**Proteins in the 60S ribosomal subunit fraction of human melanoma cells**

Human melanoma cell lysates were fractionated on sucrose gradients to separate ribosomal subunits, monosomes and polysomes, and the proteins of the 60S large-subunit fraction were identified. The cells are controls from a study of LISR, a long non-coding RNA proposed to reshape ribosome composition in melanoma and to promote immune evasion.

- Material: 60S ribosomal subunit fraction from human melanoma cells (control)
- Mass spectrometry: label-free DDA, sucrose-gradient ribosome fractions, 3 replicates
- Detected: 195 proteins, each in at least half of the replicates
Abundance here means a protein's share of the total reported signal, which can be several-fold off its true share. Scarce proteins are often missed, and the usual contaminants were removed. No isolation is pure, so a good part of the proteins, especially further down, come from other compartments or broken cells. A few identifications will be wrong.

- RPL11 — 73000 ppm, usual location: nucleus and nucleolus
- MVP — 65000 ppm, usual location: cytoplasm and nucleus
- RPL8 — 59000 ppm, usual location: cytoplasm
- RPLP0/RPLP0P6 — 49000 ppm, usual location: nucleus and cytoplasm
- RPS4X — 37000 ppm, usual location: cytoplasm and nucleus
- RPSA/RPSA2 — 33000 ppm, usual location: cell membrane and cytoplasm
- NCL — 32000 ppm, usual location: nucleus and nucleolus
- ACTG1 — 29000 ppm, usual location: cytoplasm and cytoskeleton
- RACK1 — 28000 ppm, usual location: cell membrane and cytoplasm
- RPS3A — 27000 ppm, usual location: cytoplasm and nucleus
- RPL10A — 23000 ppm, usual location: cytoplasm
- RPS3 — 21000 ppm, usual location: cytoplasm and nucleus
- RPL4 — 17000 ppm, usual location: cytoplasm
- EIF6 — 17000 ppm, usual location: cytoplasm and nucleus
- RPS14 — 16000 ppm, usual location: cytoplasm and nucleus
- RPL18A — 14000 ppm, usual location: cytoplasm
- RPL35A — 14000 ppm, usual location: cytoplasm
- RPL17 — 13000 ppm, usual location: cytoplasm
- RPS11 — 13000 ppm, usual location: cytoplasm and nucleus
- RPL12 — 13000 ppm, usual location: cytoplasm
- RPL7 — 11000 ppm, usual location: cytoplasm
- RPL28 — 11000 ppm, usual location: cytoplasm
- RPL5 — 10000 ppm, usual location: cytoplasm and nucleus
- RPL3 — 9700 ppm, usual location: nucleus and nucleolus
- RPS7 — 9500 ppm, usual location: cytoplasm and cytoskeleton
- CKAP4 — 9300 ppm, usual location: endoplasmic reticulum and cell membrane
- RPL14 — 8900 ppm, usual location: cytoplasm
- HNRNPM — 8100 ppm, usual location: nucleus and nucleolus
- RPS5 — 7600 ppm, usual location: cytoplasm and nucleus
- RPL13A/RPL13AP3 — 7500 ppm, usual location: cytoplasm
- RPL27A — 7400 ppm, usual location: cytoplasm
- RPL9 — 6900 ppm, usual location: cytoplasm
- RPS15A — 6800 ppm, usual location: cytoplasm and nucleus
- RPL23A — 6600 ppm, usual location: cytoplasm and nucleus
- HSPA8 — 6400 ppm, usual location: cytoplasm and melanosome
- UBC — 6300 ppm, usual location: cytoplasm and nucleus
- SLC25A5 — 6200 ppm, usual location: mitochondrion and membrane
- GAPDH — 6000 ppm, usual location: cytoplasm and cytosol
- BST2 — 5800 ppm, usual location: Golgi and cell membrane
- RPL31 — 5600 ppm, usual location: cytoplasm
- RPS2 — 4700 ppm, usual location: cytoplasm and nucleus
- TUBA1B — 4600 ppm, usual location: cytoplasm and cytoskeleton
- RPL10 — 4300 ppm
- TPP2 — 4000 ppm, usual location: cytoplasm and nucleus
- CD44 — 4000 ppm, usual location: cell membrane and cell projection
- CAV1 — 3900 ppm, usual location: Golgi and cell membrane
- PHB2 — 3900 ppm, usual location: mitochondrion and cytoplasm
- RPS18 — 3500 ppm, usual location: cytoplasm
- RPL23 — 3500 ppm, usual location: cytoplasm
- ATP6V0D1 — 3400 ppm, usual location: membrane and lysosome
- IGF2BP3 — 3300 ppm, usual location: nucleus and cytoplasm
- PRPF19 — 3200 ppm, usual location: nucleus and nucleoplasm
- RPL15 — 3200 ppm, usual location: cytoplasm
- RFC4 — 3100 ppm, usual location: nucleus
- PARP4 — 3000 ppm, usual location: cytoplasm and nucleus
- RRBP1 — 3000 ppm, usual location: endoplasmic reticulum
- ATP5F1A — 2800 ppm, usual location: mitochondrion and cell membrane
- GNAI2 — 2800 ppm, usual location: cytoplasm and cytoskeleton
- RPS6 — 2700 ppm, usual location: cytoplasm and nucleus
- RPL18 — 2700 ppm, usual location: cytoplasm and cytosol
- RPL22 — 2600 ppm, usual location: cytoplasm
- RPS9 — 2600 ppm, usual location: cytoplasm and nucleus
- PHB1 — 2600 ppm, usual location: mitochondrion and nucleus
- RPL30 — 2500 ppm, usual location: cytoplasm
- ERLIN2 — 2500 ppm, usual location: endoplasmic reticulum
- ALDOA — 2400 ppm, usual location: cytoplasm and myofibril
- SDCBP — 2200 ppm, usual location: cell junction and focal adhesion
- VDAC1 — 2200 ppm, usual location: mitochondrion and cell membrane
- RPL6 — 2200 ppm, usual location: cytoplasm and cytosol
- STAU1 — 2200 ppm, usual location: cytoplasm and rough endoplasmic reticulum
- HSPA5 — 2200 ppm, usual location: endoplasmic reticulum and melanosome
- RUVBL2 — 2100 ppm, usual location: nucleus and nucleoplasm
- RPL26L1/RPL26 — 2000 ppm
- STOM — 2000 ppm, usual location: cell membrane and cytoplasm
- PRDX1 — 2000 ppm, usual location: cytoplasm and melanosome
- SPATS2L — 2000 ppm, usual location: cytoplasm and nucleus
- SEC61A1 — 1900 ppm, usual location: endoplasmic reticulum
- GNB2 — 1800 ppm, usual location: cytoplasm and perinuclear region
- RPS19 — 1800 ppm, usual location: cytoplasm and nucleus
- ERLIN1 — 1800 ppm, usual location: endoplasmic reticulum
- RPS8 — 1700 ppm, usual location: cytoplasm and membrane
- RPL13 — 1700 ppm, usual location: cytoplasm
- RPL34 — 1700 ppm, usual location: cytoplasm and cytosol
- RPN1 — 1700 ppm, usual location: endoplasmic reticulum and melanosome
- DDX5 — 1700 ppm, usual location: nucleus and nucleolus
- ATP6V1A — 1700 ppm, usual location: cytoplasm and cytosol
- PGAM5 — 1600 ppm, usual location: mitochondrion
- IGF2BP1 — 1600 ppm, usual location: nucleus and cytoplasm
- NT5E — 1500 ppm, usual location: cell membrane
- VDAC2 — 1500 ppm, usual location: mitochondrion and membrane
- RPL24 — 1500 ppm, usual location: cytoplasm
- MRPS22 — 1500 ppm, usual location: mitochondrion
- RPS21 — 1400 ppm, usual location: cytoplasm and cytosol
- ATP1A1 — 1400 ppm, usual location: cell membrane and basolateral cell membrane
- VIM — 1400 ppm, usual location: cytoplasm and cytoskeleton
- RPLP2 — 1400 ppm
- MAP7D1 — 1300 ppm, usual location: cytoplasm and cytoskeleton
- FLOT1 — 1300 ppm, usual location: cell membrane and endosome
- ATP5F1B — 1300 ppm, usual location: mitochondrion
- HSPD1 — 1300 ppm, usual location: mitochondrion
- CAVIN1 — 1200 ppm, usual location: membrane and caveola
- RPL7A — 1200 ppm, usual location: cytoplasm
- TRIM28 — 1200 ppm, usual location: nucleus
- LDHA — 1100 ppm, usual location: cytoplasm
- TUBB4B/TUBB4A — 1100 ppm, usual location: cytoplasm and cytoskeleton
- IMMT — 1100 ppm, usual location: mitochondrion
- YBX1 — 1000 ppm, usual location: cytoplasm and nucleus
- ATP6V1B2 — 1000 ppm, usual location: apical cell membrane and melanosome
- JUP — 1000 ppm, usual location: cell junction and adherens junction
- ZNF622 — 950 ppm, usual location: cytoplasm and nucleus
- TUBB — 930 ppm, usual location: cytoplasm and cytoskeleton
- DHX30 — 910 ppm, usual location: cytoplasm and mitochondrion
- LSG1 — 890 ppm, usual location: cytoplasm and endoplasmic reticulum
- VCP — 870 ppm, usual location: cytoplasm and cytosol
- PABPC1 — 860 ppm, usual location: cytoplasm and stress granule
- ATAD3A — 850 ppm, usual location: mitochondrion
- EEF1A1P5/EEF1A1/EEF1A2 — 810 ppm, usual location: cytoplasm
- MTDH — 790 ppm, usual location: endoplasmic reticulum and nucleus
- RUVBL1 — 790 ppm, usual location: nucleus and nucleoplasm
- DAD1 — 770 ppm, usual location: endoplasmic reticulum
- RPS16 — 760 ppm, usual location: cytoplasm and nucleus
- KTN1 — 760 ppm, usual location: endoplasmic reticulum
- ITGA3 — 750 ppm, usual location: cell membrane and cell projection
- ATP5F1C — 710 ppm, usual location: mitochondrion
- ZC3HAV1 — 690 ppm, usual location: cytoplasm and nucleus
- TPI1 — 690 ppm, usual location: cytoplasm
- EMD — 690 ppm, usual location: nucleus
- BAG2 — 680 ppm
- DDX3X — 660 ppm
- TBL2 — 650 ppm
- PWP1 — 630 ppm, usual location: nucleus and nucleolus
- RAB21 — 630 ppm, usual location: endoplasmic reticulum and Golgi
- VAMP3/VAMP2 — 600 ppm, usual location: early endosome membrane and recycling endosome membrane
- GYG1 — 560 ppm, usual location: cytoplasm and nucleus
- ATP6AP1 — 530 ppm, usual location: endoplasmic reticulum and cytoplasmic vesicle
- ITGB1 — 530 ppm, usual location: cell membrane and cell projection
- STOML2 — 530 ppm, usual location: cell membrane and mitochondrion
- YWHAZ — 520 ppm, usual location: cytoplasm and melanosome
- VAPA — 520 ppm, usual location: endoplasmic reticulum and cell membrane
- MYH9 — 510 ppm, usual location: cytoplasm and cytoskeleton
- TOP1 — 500 ppm, usual location: nucleus and nucleolus
- ANXA2/ANXA2P2 — 500 ppm, usual location: secreted and extracellular space
- PRKRA — 470 ppm, usual location: cytoplasm and perinuclear region
- MRPS27 — 460 ppm, usual location: cytoplasm and mitochondrion
- RAB11B/RAB11A — 450 ppm, usual location: recycling endosome membrane and cytoplasmic vesicle
- EEF2 — 450 ppm, usual location: cytoplasm and nucleus
- EIF3F — 450 ppm, usual location: cytoplasm
- ASPH — 420 ppm, usual location: endoplasmic reticulum and sarcoplasmic reticulum membrane
- CEP131 — 420 ppm, usual location: cytoplasm and cytoskeleton
- LRPPRC — 410 ppm, usual location: mitochondrion and nucleus
- CEP170 — 410 ppm, usual location: cytoplasm and cytoskeleton
- RAB5C — 410 ppm, usual location: cell membrane and early endosome membrane
- IGF2BP2 — 400 ppm, usual location: nucleus and cytoplasm
- MAP4 — 400 ppm, usual location: cytoplasm and cytoskeleton
- EXOSC4 — 400 ppm, usual location: cytoplasm and nucleus
- PSMC5 — 400 ppm, usual location: cytoplasm and nucleus
- RBM4/RBM4B — 380 ppm, usual location: nucleus and nucleolus
- CD109 — 370 ppm, usual location: cell membrane
- CDH13 — 360 ppm, usual location: cell membrane and cytoplasm
- EIF4A3 — 350 ppm, usual location: nucleus and cytoplasm
- AXL — 350 ppm, usual location: cell membrane
- TFRC — 340 ppm, usual location: cell membrane and melanosome
- RFC3 — 340 ppm, usual location: nucleus
- PABPC4 — 330 ppm, usual location: cytoplasm
- MRTO4 — 320 ppm, usual location: nucleus and nucleolus
- SRP68 — 310 ppm, usual location: cytoplasm and nucleus
- LMNA — 290 ppm, usual location: nucleus and nucleoplasm
- HSP90AB1/HSP90AB3P — 280 ppm, usual location: cytoplasm and melanosome
- HNRNPC — 280 ppm, usual location: nucleus
- RRAS2 — 270 ppm, usual location: cell membrane and Golgi
- EPHA2 — 260 ppm, usual location: cell membrane and cell projection
- P4HB — 230 ppm, usual location: endoplasmic reticulum and melanosome
- PLEC — 220 ppm, usual location: cytoplasm and cytoskeleton
- LGALS3BP — 220 ppm, usual location: secreted and extracellular space
- PRRC2C — 220 ppm, usual location: cytoplasm and stress granule
- CLTC — 220 ppm, usual location: cytoplasmic vesicle membrane and membrane
- SPATS2 — 210 ppm, usual location: cytoplasm
- HADHA — 210 ppm, usual location: mitochondrion
- FLOT2 — 200 ppm, usual location: cell membrane and membrane
- HNRNPK — 200 ppm, usual location: cytoplasm and nucleus
- HADHB — 170 ppm, usual location: mitochondrion and endoplasmic reticulum
- PSMC6 — 160 ppm, usual location: cytoplasm and nucleus
- NDUFS3 — 160 ppm, usual location: mitochondrion
- PSMD11 — 140 ppm, usual location: nucleus and cytoplasm
- MRPL22 — 120 ppm, usual location: mitochondrion
- SLC3A2 — 120 ppm, usual location: apical cell membrane and cell membrane
- LARP1 — 120 ppm, usual location: cytoplasm and cytoplasmic granule
- GLG1 — 120 ppm, usual location: Golgi and cytoplasm
- LAMC1 — 110 ppm, usual location: secreted and extracellular space
- ATP2A2 — 96 ppm, usual location: endoplasmic reticulum and sarcoplasmic reticulum membrane
- RARS1 — 51 ppm, usual location: cytoplasm and cytosol
- MYOF — 43 ppm, usual location: cell membrane and nucleus
- PSMD3 — 43 ppm
- NDUFS1 — 42 ppm, usual location: mitochondrion
- PSMC2 — 40 ppm, usual location: cytoplasm

Large-subunit proteins such as uL5, uL2 and uL10 rank highest. Major vault protein is nearly as prominent; vault particles are large ribonucleoprotein complexes that sediment through similar gradient regions. Small-subunit proteins are also well represented, so the fraction is not pure.